Crystallin lambda 1 (CRYL1) in Canis lupus [A0A5F4CJ32]

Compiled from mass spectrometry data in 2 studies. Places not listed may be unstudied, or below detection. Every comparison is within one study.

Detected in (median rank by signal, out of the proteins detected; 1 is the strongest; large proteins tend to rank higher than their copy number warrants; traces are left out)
endothelial colony-forming cells | no. 4100 of 7200 (1 study)

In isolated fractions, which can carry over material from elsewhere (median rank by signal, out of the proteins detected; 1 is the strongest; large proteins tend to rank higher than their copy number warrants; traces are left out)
jejunum, mucus | no. 510 of 3500 (1 study)
ileum, mucus | no. 490 of 3100 (1 study)
duodenum, mucus | no. 640 of 3300 (1 study)